## hex-1 – Woronin body major protein in Neurospora crassa

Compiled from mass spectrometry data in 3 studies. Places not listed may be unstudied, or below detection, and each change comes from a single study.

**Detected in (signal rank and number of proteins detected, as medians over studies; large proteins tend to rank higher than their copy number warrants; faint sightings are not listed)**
  cultured cells | no. 52 of 3200 (2 studies, 19 to 84)
  mycelium | no. 93 of 3600 (1 study)
  conidia | no. 340 of 3600 (1 study)